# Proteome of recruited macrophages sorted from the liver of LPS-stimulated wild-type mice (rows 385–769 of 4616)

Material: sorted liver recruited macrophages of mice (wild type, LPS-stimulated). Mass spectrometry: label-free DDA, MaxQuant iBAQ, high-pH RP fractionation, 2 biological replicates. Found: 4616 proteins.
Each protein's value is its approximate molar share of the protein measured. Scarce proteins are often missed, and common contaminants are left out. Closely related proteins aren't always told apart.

385. Lamtor1, Ragulator complex protein LAMTOR1  0.052%
386. Ctsh, Pro-cathepsin H  0.052%
387. Lman1, Protein ERGIC-53  0.052%
388. Atp6v0d1, V-type proton ATPase subunit d 1  0.052%
389. Cept1, Choline/ethanolaminephosphotransferase 1  0.052%
390. Me2, NAD-dependent malic enzyme, mitochondrial  0.051%
391. Rpl5, Large ribosomal subunit protein uL18  0.051%
392. Cox5a, Cytochrome c oxidase subunit 5A, mitochondrial  0.05%
393. Fbl, rRNA 2'-O-methyltransferase fibrillarin  0.05%
394. Actn4, Alpha-actinin-4  0.05%
395. Bcap31, B-cell receptor-associated protein 31  0.05%
396. Por, NADPH--cytochrome P450 reductase  0.05%
397. Higd1a, HIG1 domain family member 1A, mitochondrial  0.05%
398. Ctsb, Cathepsin B  0.05%
399. Atp6v1a, V-type proton ATPase catalytic subunit A  0.05%
400. Ociad1, OCIA domain-containing protein 1  0.05%
401. Ndufs6, NADH dehydrogenase [ubiquinone] iron-sulfur protein 6, mitochondrial  0.05%
402. Ifitm3, Interferon-induced transmembrane protein 3  0.049%
403. Slc25a24, Mitochondrial adenyl nucleotide antiporter SLC25A24  0.049%
404. Tecr, Very-long-chain enoyl-CoA reductase  0.049%
405. Erp44, Endoplasmic reticulum resident protein 44  0.049%
406. Dnajc5, DnaJ homolog subfamily C member 5  0.049%
407. Sec61b, Protein transport protein Sec61 subunit beta  0.049%
408. Coro1a, Coronin-1A  0.049%
409. Gpd2, Glycerol-3-phosphate dehydrogenase, mitochondrial  0.049%
410. Tkt, Transketolase  0.048%
411. Mrc1, Macrophage mannose receptor 1  0.048%
412. Cstb, Cystatin-B  0.048%
413. Tmem43, Transmembrane protein 43  0.047%
414. Atp6v0d2, V-type proton ATPase subunit d 2  0.047%
415. Rps15a, Small ribosomal subunit protein uS8  0.047%
416. Manf, Mesencephalic astrocyte-derived neurotrophic factor  0.047%
417. Ywhae, 14-3-3 protein epsilon  0.047%
418. Mpc2, Mitochondrial pyruvate carrier 2  0.047%
419. Ralb, Ras-related protein Ral-B  0.046%
420. Tor1aip1, Torsin-1A-interacting protein 1  0.046%
421. Mtatp8, ATP synthase F(0) complex subunit 8  0.046%
422. Rpl13, Large ribosomal subunit protein eL13  0.046%
423. Rpl37a, Large ribosomal subunit protein eL43  0.046%
424. Arpc3, Actin-related protein 2/3 complex subunit 3  0.046%
425. Myo1c, Unconventional myosin-Ic  0.045%
426. Srd5a3, Polyprenal reductase  0.045%
427. Sdf2l1, Stromal cell-derived factor 2-like protein 1  0.045%
428. Eif5a/Eif5a2, Eukaryotic translation initiation factor 5A-1  0.045%
429. Hyou1, Hypoxia up-regulated protein 1  0.045%
430. Wdr1, WD repeat-containing protein 1  0.045%
431. Eci2, Enoyl-CoA delta isomerase 2  0.045%
432. Dpysl2, Dihydropyrimidinase-related protein 2  0.045%
433. Asph, Aspartyl/asparaginyl beta-hydroxylase  0.044%
434. B2m, Beta-2-microglobulin  0.044%
435. Sun2, SUN domain-containing protein 2  0.044%
436. Gstp1, Glutathione S-transferase P 1  0.043%
437. Hmgcl, Hydroxymethylglutaryl-CoA lyase, mitochondrial  0.043%
438. Ca4, Carbonic anhydrase 4  0.043%
439. Idh3a, Isocitrate dehydrogenase [NAD] subunit alpha, mitochondrial  0.043%
440. Pdhb, Pyruvate dehydrogenase E1 component subunit beta, mitochondrial  0.043%
441. Rpsa, Small ribosomal subunit protein uS2  0.043%
442. Cndp2, Cytosolic non-specific dipeptidase  0.043%
443. Praf2, PRA1 family protein 2  0.043%
444. Taldo1, Transaldolase  0.043%
445. Gng10, Guanine nucleotide-binding protein G(I)/G(S)/G(O) subunit gamma-10  0.043%
446. Hnrnpc, Heterogeneous nuclear ribonucleoproteins C1/C2  0.043%
447. Hnrnpd, Heterogeneous nuclear ribonucleoprotein D0  0.042%
448. Slc25a3, Solute carrier family 25 member 3  0.042%
449. Got2, Aspartate aminotransferase, mitochondrial  0.042%
450. Cavin1, Caveolae-associated protein 1  0.042%
451. Atp5pb, ATP synthase peripheral stalk subunit b, mitochondrial  0.042%
452. Spcs2, Signal peptidase complex subunit 2  0.042%
453. Rpl31, Large ribosomal subunit protein eL31  0.042%
454. Sec22b, Vesicle-trafficking protein SEC22b  0.042%
455. Degs1, Sphingolipid delta(4)-desaturase DES1  0.042%
456. Ndufs5, NADH dehydrogenase [ubiquinone] iron-sulfur protein 5  0.041%
457. NP_001186928.1, major urinary protein 14 precursor  0.041%
458. Ephx1, Epoxide hydrolase 1  0.041%
459. Napa, Alpha-soluble NSF attachment protein  0.041%
460. Tmx3, Protein disulfide-isomerase TMX3  0.041%
461. Fcgr2, Low affinity immunoglobulin gamma Fc region receptor II  0.041%
462. Crip2, Cysteine-rich protein 2  0.04%
463. Nucb1, Nucleobindin-1  0.04%
464. Gatd3, Glutamine amidotransferase-like class 1 domain-containing protein 3, mitochondrial  0.04%
465. Cbr2, Carbonyl reductase [NADPH] 2  0.04%
466. Atp2a2, Sarcoplasmic/endoplasmic reticulum calcium ATPase 2  0.04%
467. Nme1, Nucleoside diphosphate kinase A  0.04%
468. Acadm, Medium-chain specific acyl-CoA dehydrogenase, mitochondrial  0.04%
469. Gng12, Guanine nucleotide-binding protein G(I)/G(S)/G(O) subunit gamma-12  0.04%
470. Mogs, Mannosyl-oligosaccharide glucosidase  0.04%
471. Ager, Advanced glycosylation end product-specific receptor  0.04%
472. Cybc1, Cytochrome b-245 chaperone 1  0.04%
473. Rpl38, Large ribosomal subunit protein eL38  0.04%
474. Ndufc2, NADH dehydrogenase [ubiquinone] 1 subunit C2  0.04%
475. Slc29a1, Equilibrative nucleoside transporter 1  0.04%
476. Atp6ap1, V-type proton ATPase subunit S1  0.04%
477. Timm13, Mitochondrial import inner membrane translocase subunit Tim13  0.039%
478. Anxa7, Annexin A7  0.039%
479. Ptma, Prothymosin alpha  0.039%
480. Soat1, Sterol O-acyltransferase 1  0.039%
481. Trex1, Three-prime repair exonuclease 1  0.039%
482. Actr2, Actin-related protein 2  0.039%
483. Ppt1, Palmitoyl-protein thioesterase 1  0.039%
484. Sfpq, Splicing factor, proline- and glutamine-rich  0.039%
485. Rap2c, Ras-related protein Rap-2c  0.039%
486. Bax, Apoptosis regulator BAX  0.039%
487. Sgpl1, Sphingosine-1-phosphate lyase 1  0.039%
488. Slc25a11, Mitochondrial 2-oxoglutarate/malate carrier protein  0.038%
489. NP_033493.3, UDP-glucuronosyltransferase 2B17 precursor  0.038%
490. Prkcsh, Glucosidase 2 subunit beta  0.038%
491. Gpsm3, G-protein-signaling modulator 3  0.038%
492. Cox7c, Cytochrome c oxidase subunit 7C, mitochondrial  0.038%
493. Cd36, Platelet glycoprotein 4  0.038%
494. Hnrnph1, Heterogeneous nuclear ribonucleoprotein H  0.038%
495. NP_001116119.1, major urinary protein 10 precursor  0.038%
496. Stoml2, Stomatin-like protein 2, mitochondrial  0.038%
497. Rpl30, Large ribosomal subunit protein eL30  0.037%
498. Bdh1, D-beta-hydroxybutyrate dehydrogenase, mitochondrial  0.037%
499. Ehd3, EH domain-containing protein 3  0.037%
500. Myo1g, Unconventional myosin-Ig  0.037%
501. Ndufs3, NADH dehydrogenase [ubiquinone] iron-sulfur protein 3, mitochondrial  0.037%
502. Bet1, BET1 homolog  0.037%
503. Elovl1, Very long chain fatty acid elongase 1  0.037%
504. Lrp1, Prolow-density lipoprotein receptor-related protein 1  0.037%
505. Nono, Non-POU domain-containing octamer-binding protein  0.037%
506. Cd38, ADP-ribosyl cyclase/cyclic ADP-ribose hydrolase 1  0.036%
507. Acadvl, Very long-chain specific acyl-CoA dehydrogenase, mitochondrial  0.036%
508. Snrpf, Small nuclear ribonucleoprotein F  0.036%
509. Emc7, Endoplasmic reticulum membrane protein complex subunit 7  0.036%
510. Timm9, Mitochondrial import inner membrane translocase subunit Tim9  0.036%
511. Ndufv1, NADH dehydrogenase [ubiquinone] flavoprotein 1, mitochondrial  0.036%
512. Tmem33, Transmembrane protein 33  0.036%
513. Tmco1, Calcium load-activated calcium channel  0.036%
514. Hadh, Hydroxyacyl-coenzyme A dehydrogenase, mitochondrial  0.036%
515. Rab27b, Ras-related protein Rab-27B  0.036%
516. Tspan8, Tetraspanin-8  0.036%
517. Ndufa6, NADH dehydrogenase [ubiquinone] 1 alpha subcomplex subunit 6  0.036%
518. Sf3b5, Splicing factor 3B subunit 5  0.036%
519. Atl3, Atlastin-3  0.036%
520. Sfxn1, Sideroflexin-1  0.035%
521. Ltc4s, Leukotriene C4 synthase  0.035%
522. Spns1, Protein spinster homolog 1  0.035%
523. Pkm, Pyruvate kinase PKM  0.035%
524. Tm9sf2, Transmembrane 9 superfamily member 2  0.035%
525. Fabp5, Fatty acid-binding protein 5  0.035%
526. Cd302, CD302 antigen  0.035%
527. Arpc5, Actin-related protein 2/3 complex subunit 5  0.035%
528. Ccdc47, PAT complex subunit CCDC47  0.035%
529. Fkbp2, Peptidyl-prolyl cis-trans isomerase FKBP2  0.035%
530. Snrpd2, Small nuclear ribonucleoprotein Sm D2  0.035%
531. Cyp2f2, Cytochrome P450 2F2  0.035%
532. Ganab, Neutral alpha-glucosidase AB  0.034%
533. Cds2, Phosphatidate cytidylyltransferase 2  0.034%
534. NP_852109.2, retinoic acid-induced protein 3  0.034%
535. Actn1, Alpha-actinin-1  0.034%
536. Stx12, Syntaxin-12  0.034%
537. NP_032736.2, NAD(P) transhydrogenase, mitochondrial precursor  0.034%
538. Ndufb6, NADH dehydrogenase [ubiquinone] 1 beta subcomplex subunit 6  0.034%
539. Oat, Ornithine aminotransferase, mitochondrial  0.034%
540. Prdx3, Thioredoxin-dependent peroxide reductase, mitochondrial  0.033%
541. Ndufs8, NADH dehydrogenase [ubiquinone] iron-sulfur protein 8, mitochondrial  0.033%
542. Mecp2, Methyl-CpG-binding protein 2  0.033%
543. Tmx1, Thioredoxin-related transmembrane protein 1  0.033%
544. Mtarc2, Mitochondrial amidoxime reducing component 2  0.033%
545. Rac2, Ras-related C3 botulinum toxin substrate 2  0.033%
546. Adpgk, ADP-dependent glucokinase  0.033%
547. Ywhab, 14-3-3 protein beta/alpha  0.033%
548. Spcs1, Signal peptidase complex subunit 1  0.033%
549. Septin11, Septin-11  0.033%
550. Rab21, Ras-related protein Rab-21  0.033%
551. Ndufb10, NADH dehydrogenase [ubiquinone] 1 beta subcomplex subunit 10  0.033%
552. Myl3, Myosin light chain 3  0.032%
553. Basp1, Brain acid soluble protein 1  0.032%
554. Hmox1, Heme oxygenase 1  0.032%
555. Slc3a2, Amino acid transporter heavy chain SLC3A2  0.032%
556. Hbb-b1, Hemoglobin subunit beta-1  0.032%
557. Yipf5, Protein YIPF5  0.032%
558. Ergic1, Endoplasmic reticulum-Golgi intermediate compartment protein 1  0.032%
559. Pdcd6, Programmed cell death protein 6  0.032%
560. Cav1, Caveolin-1  0.032%
561. Arpc4, Actin-related protein 2/3 complex subunit 4  0.032%
562. Etfdh, Electron transfer flavoprotein-ubiquinone oxidoreductase, mitochondrial  0.032%
563. Lamtor5, Ragulator complex protein LAMTOR5  0.032%
564. Gnaq, Guanine nucleotide-binding protein G(q) subunit alpha  0.032%
565. Lmnb2, Lamin-B2  0.032%
566. Fus, RNA-binding protein FUS  0.032%
567. Fh, Fumarate hydratase, mitochondrial  0.032%
568. Btf3, Transcription factor BTF3  0.032%
569. Eci1, Enoyl-CoA delta isomerase 1, mitochondrial  0.032%
570. U2af1, Splicing factor U2AF 35 kDa subunit  0.031%
571. Tmed2, Transmembrane emp24 domain-containing protein 2  0.031%
572. Decr1, 2,4-dienoyl-CoA reductase [(3E)-enoyl-CoA-producing], mitochondrial  0.031%
573. Ndufs2, NADH dehydrogenase [ubiquinone] iron-sulfur protein 2, mitochondrial  0.031%
574. Grn, Progranulin  0.031%
575. Echs1, Enoyl-CoA hydratase, mitochondrial  0.031%
576. Tpd52, Tumor protein D52  0.031%
577. Psme1, Proteasome activator complex subunit 1  0.031%
578. Tmem109, Voltage-gated monoatomic cation channel TMEM109  0.031%
579. Cpne3, Copine-3  0.031%
580. Ssr1, Translocon-associated protein subunit alpha  0.031%
581. Ear2, Eosinophil cationic protein 2  0.031%
582. Nup93, Nuclear pore complex protein Nup93  0.031%
583. Idh1, Isocitrate dehydrogenase [NADP] cytoplasmic  0.031%
584. Snrpg, Small nuclear ribonucleoprotein G  0.03%
585. Mdh1, Malate dehydrogenase, cytoplasmic  0.03%
586. Ncl, Nucleolin  0.03%
587. Prdx2, Peroxiredoxin-2  0.03%
588. Tapbp, Tapasin  0.03%
589. Emc8, ER membrane protein complex subunit 8  0.03%
590. Aif1, Allograft inflammatory factor 1  0.03%
591. Trpv2, Transient receptor potential cation channel subfamily V member 2  0.03%
592. Vasp, Vasodilator-stimulated phosphoprotein  0.03%
593. NP_031866.2, probable ATP-dependent RNA helicase DDX5  0.03%
594. Aadac, Arylacetamide deacetylase  0.03%
595. Erlin2, Erlin-2  0.03%
596. Slc25a4, ADP/ATP translocase 1  0.03%
597. Dynll1, Dynein light chain 1, cytoplasmic  0.03%
598. XP_003689466.1, chromobox protein homolog 3-like  0.03%
599. Nucb2, Nucleobindin-2  0.03%
600. Rnps1, RNA-binding protein with serine-rich domain 1  0.03%
601. Hint2, Adenosine 5'-monophosphoramidase HINT2  0.029%
602. Acox1, Peroxisomal acyl-coenzyme A oxidase 1  0.029%
603. Mtpn, Myotrophin  0.029%
604. Fam162a, Protein FAM162A  0.029%
605. Eif4a1, Eukaryotic initiation factor 4A-I  0.029%
606. Cnpy2, Protein canopy homolog 2  0.029%
607. NP_077762.1, cytochrome P450, family 4, subfamily f, polypeptide 16  0.029%
608. Rpl28, Large ribosomal subunit protein eL28  0.029%
609. Tmbim6, Bax inhibitor 1  0.029%
610. Gdi2, Rab GDP dissociation inhibitor beta  0.029%
611. Napg, Gamma-soluble NSF attachment protein  0.029%
612. Pabpc1, Polyadenylate-binding protein 1  0.029%
613. Chchd4, Mitochondrial intermembrane space import and assembly protein 40  0.029%
614. Tbxas1, Thromboxane-A synthase  0.029%
615. Capns1, Calpain small subunit 1  0.029%
616. NP_058080.2, vesicle transport through interaction with t-SNAREs homolog 1B  0.029%
617. Samm50, Sorting and assembly machinery component 50 homolog  0.029%
618. Rps7, Small ribosomal subunit protein eS7  0.029%
619. Bcat2, Branched-chain-amino-acid aminotransferase, mitochondrial  0.029%
620. Atp6v0a1, V-type proton ATPase 116 kDa subunit a 1  0.029%
621. Anp32b, Acidic leucine-rich nuclear phosphoprotein 32 family member B  0.029%
622. Sacm1l, Phosphatidylinositol-3-phosphatase SAC1  0.029%
623. Maob, Amine oxidase [flavin-containing] B  0.029%
624. Ngp, Neutrophilic granule protein  0.029%
625. Txndc12, Thioredoxin domain-containing protein 12  0.029%
626. Rer1, Protein RER1  0.028%
627. Ldha, L-lactate dehydrogenase A chain  0.028%
628. Rpl23, Large ribosomal subunit protein uL14  0.028%
629. Dstn, Destrin  0.028%
630. Atp6v1e1, V-type proton ATPase subunit E 1  0.028%
631. Fmo5, Flavin-containing monooxygenase 5  0.028%
632. Itgal, Integrin alpha-L  0.028%
633. Dlst, Dihydrolipoyllysine-residue succinyltransferase component of 2-oxoglutarate dehydrogenase complex, mitochondrial  0.028%
634. Mvp, Major vault protein  0.028%
635. Fcgrt, IgG receptor FcRn large subunit p51  0.028%
636. Ptpn6, Tyrosine-protein phosphatase non-receptor type 6  0.028%
637. Septin7, Septin-7  0.028%
638. Pdha1, Pyruvate dehydrogenase E1 component subunit alpha, somatic form, mitochondrial  0.028%
639. S100a9, Protein S100-A9  0.028%
640. Rps6, Small ribosomal subunit protein eS6  0.028%
641. Hnrnpa1, Heterogeneous nuclear ribonucleoprotein A1  0.027%
642. Lrpap1, Alpha-2-macroglobulin receptor-associated protein  0.027%
643. Tmed4, Transmembrane emp24 domain-containing protein 4  0.027%
644. Txn2, Thioredoxin, mitochondrial  0.027%
645. Dhrs1, Dehydrogenase/reductase SDR family member 1  0.027%
646. NP_081610.2, methyltransferase-like protein 7A  0.027%
647. Ndufa12, NADH dehydrogenase [ubiquinone] 1 alpha subcomplex subunit 12  0.027%
648. Mtch2, Mitochondrial carrier homolog 2  0.027%
649. Rpl13a, Large ribosomal subunit protein uL13  0.027%
650. Ostf1, Osteoclast-stimulating factor 1  0.027%
651. Abcg1, ATP-binding cassette sub-family G member 1  0.027%
652. Rab8b, Ras-related protein Rab-8B  0.027%
653. Ndufs1, NADH-ubiquinone oxidoreductase 75 kDa subunit, mitochondrial  0.027%
654. Psma5, Proteasome subunit alpha type-5  0.027%
655. Ran, GTP-binding nuclear protein Ran  0.027%
656. Ndufb8, NADH dehydrogenase [ubiquinone] 1 beta subcomplex subunit 8, mitochondrial  0.027%
657. Bri3bp, BRI3-binding protein  0.027%
658. NP_444444.2, unconventional myosin-If  0.027%
659. Acot9, Acyl-coenzyme A thioesterase 9, mitochondrial  0.027%
660. Rnh1, Ribonuclease inhibitor  0.027%
661. Spcs3, Signal peptidase complex subunit 3  0.026%
662. Ptrh2, Peptidyl-tRNA hydrolase 2, mitochondrial  0.026%
663. Abracl, Costars family protein ABRACL  0.026%
664. Arf6, ADP-ribosylation factor 6  0.026%
665. NP_570954.1, isocitrate dehydrogenase 3, beta subunit  0.026%
666. Dpp4, Dipeptidyl peptidase 4  0.026%
667. Hnrnpa0, Heterogeneous nuclear ribonucleoprotein A0  0.026%
668. Sec11a, Signal peptidase complex catalytic subunit SEC11A  0.026%
669. Cope, Coatomer subunit epsilon  0.026%
670. Ifi30, Gamma-interferon-inducible lysosomal thiol reductase  0.026%
671. Dusp3, Dual specificity protein phosphatase 3  0.026%
672. Arg1, Arginase-1  0.026%
673. Acox3, Peroxisomal acyl-coenzyme A oxidase 3  0.026%
674. Ap2a2, AP-2 complex subunit alpha-2  0.026%
675. Selenof, Selenoprotein F  0.026%
676. Arpc2, Actin-related protein 2/3 complex subunit 2  0.026%
677. Set, Protein SET  0.026%
678. Nptn, Neuroplastin  0.026%
679. Arhgdib, Rho GDP-dissociation inhibitor 2  0.025%
680. Idh3g, Isocitrate dehydrogenase [NAD] subunit gamma 1, mitochondrial  0.025%
681. Lnpep, Leucyl-cystinyl aminopeptidase  0.025%
682. Sub1, Activated RNA polymerase II transcriptional coactivator p15  0.025%
683. Ndufa10, NADH dehydrogenase [ubiquinone] 1 alpha subcomplex subunit 10, mitochondrial  0.025%
684. Mpeg1, Macrophage-expressed gene 1 protein  0.025%
685. NP_075623.2, pulmonary surfactant-associated protein A precursor  0.025%
686. NP_062780.2, vesicle-associated membrane protein-associated protein B  0.025%
687. Rab5b, Ras-related protein Rab-5B  0.025%
688. Ak2, Adenylate kinase 2, mitochondrial  0.025%
689. Dlat, Dihydrolipoyllysine-residue acetyltransferase component of pyruvate dehydrogenase complex, mitochondrial  0.025%
690. Atox1, Copper transport protein ATOX1  0.025%
691. Dad1, Dolichyl-diphosphooligosaccharide--protein glycosyltransferase subunit DAD1  0.025%
692. Ppp1ca, Serine/threonine-protein phosphatase PP1-alpha catalytic subunit  0.025%
693. Lactb, Serine beta-lactamase-like protein LACTB, mitochondrial  0.025%
694. Aifm1, Apoptosis-inducing factor 1, mitochondrial  0.025%
695. Golt1b, Vesicle transport protein GOT1B  0.025%
696. Rap1a, Ras-related protein Rap-1A  0.025%
697. Adam10, Disintegrin and metalloproteinase domain-containing protein 10  0.024%
698. Uox, Uricase  0.024%
699. Srsf3, Serine/arginine-rich splicing factor 3  0.024%
700. NP_444341.1, eosinophil-associated, ribonuclease A family, member 6 precursor  0.024%
701. Hibadh, 3-hydroxyisobutyrate dehydrogenase, mitochondrial  0.024%
702. NP_079974.1, transmembrane emp24 protein transport domain containing 7 precursor  0.024%
703. Ndufa9, NADH dehydrogenase [ubiquinone] 1 alpha subcomplex subunit 9, mitochondrial  0.024%
704. Anxa3, Annexin A3  0.024%
705. Mccc2, Methylcrotonoyl-CoA carboxylase beta chain, mitochondrial  0.024%
706. H2-Ab1, H-2 class II histocompatibility antigen, A beta chain  0.024%
707. NP_036030.2, mannose-P-dolichol utilization defect 1 protein  0.024%
708. Grpel1, GrpE protein homolog 1, mitochondrial  0.024%
709. Cyb5r1, NADH-cytochrome b5 reductase 1  0.024%
710. Plgrkt, Plasminogen receptor (KT)  0.024%
711. Rab8a, Ras-related protein Rab-8A  0.024%
712. Emc3, ER membrane protein complex subunit 3  0.024%
713. Ak3, GTP:AMP phosphotransferase AK3, mitochondrial  0.024%
714. Gnas, Guanine nucleotide-binding protein G(s) subunit alpha isoforms short  0.024%
715. Srsf5, Serine/arginine-rich splicing factor 5  0.024%
716. Acp5, Tartrate-resistant acid phosphatase type 5  0.024%
717. Tmed5, Transmembrane emp24 domain-containing protein 5  0.024%
718. Calu, Calumenin  0.024%
719. Kras, GTPase KRas  0.024%
720. Snx1, Sorting nexin-1  0.023%
721. Sod1, Superoxide dismutase [Cu-Zn]  0.023%
722. Suclg2, Succinate--CoA ligase [GDP-forming] subunit beta, mitochondrial  0.023%
723. Cpt2, Carnitine O-palmitoyltransferase 2, mitochondrial  0.023%
724. Eef2, Elongation factor 2  0.023%
725. Apool, MICOS complex subunit Mic27  0.023%
726. Chmp4b, Charged multivesicular body protein 4b  0.023%
727. Cyrib, CYFIP-related Rac1 interactor B  0.023%
728. Timm50, Mitochondrial import inner membrane translocase subunit TIM50  0.023%
729. Hmgn1, Non-histone chromosomal protein HMG-14  0.023%
730. Lgals3bp, Galectin-3-binding protein  0.023%
731. Rab35, Ras-related protein Rab-35  0.023%
732. Emd, Emerin  0.023%
733. Uggt1, UDP-glucose:glycoprotein glucosyltransferase 1  0.023%
734. Ndufb7, NADH dehydrogenase [ubiquinone] 1 beta subcomplex subunit 7  0.023%
735. Mtx2, Metaxin-2  0.023%
736. Emc2, ER membrane protein complex subunit 2  0.023%
737. Synj2bp, Synaptojanin-2-binding protein  0.023%
738. Gstm1, Glutathione S-transferase Mu 1  0.023%
739. Prdx6, Peroxiredoxin-6  0.022%
740. Derl1, Derlin-1  0.022%
741. Alb, Albumin  0.022%
742. NP_808457.1, V-set and immunoglobulin domain-containing protein 4 precursor  0.022%
743. Ilvbl, 2-hydroxyacyl-CoA lyase 2  0.022%
744. Evl, Ena/VASP-like protein  0.022%
745. NP_080270.2, EF-hand domain-containing protein D2  0.022%
746. Ube2l3, Ubiquitin-conjugating enzyme E2 L3  0.022%
747. Dpm1, Dolichol-phosphate mannosyltransferase subunit 1  0.022%
748. Preb, Guanine nucleotide-exchange factor SEC12  0.022%
749. Mtdh, Protein LYRIC  0.022%
750. Gls, Glutaminase kidney isoform, mitochondrial  0.022%
751. Rab6a, Ras-related protein Rab-6A  0.022%
752. Atp2b1, Plasma membrane calcium-transporting ATPase 1  0.022%
753. Txndc5, Thioredoxin domain-containing protein 5  0.022%
754. Srprb, Signal recognition particle receptor subunit beta  0.022%
755. Marcksl1, MARCKS-related protein  0.021%
756. Gna13, Guanine nucleotide-binding protein subunit alpha-13  0.021%
757. Tm9sf3, Transmembrane 9 superfamily member 3  0.021%
758. Atp1b1, Sodium/potassium-transporting ATPase subunit beta-1  0.021%
759. Armc10, Armadillo repeat-containing protein 10  0.021%
760. Iba57, Iron-sulfur cluster assembly factor IBA57, mitochondrial  0.021%
761. Cd74, H-2 class II histocompatibility antigen gamma chain  0.021%
762. Cyp2e1, Cytochrome P450 2E1  0.021%
763. Rab1a, Ras-related protein Rab-1A  0.021%
764. Naaa, N-acylethanolamine-hydrolyzing acid amidase  0.021%
765. Atp5mj, ATP synthase F(0) complex subunit j, mitochondrial  0.021%
766. Tuba4a, Tubulin alpha-4A chain  0.021%
767. NP_001257466.1, bridging integrator 2  0.021%
768. Mydgf, Myeloid-derived growth factor  0.021%
769. Ap2b1, AP-2 complex subunit beta  0.021%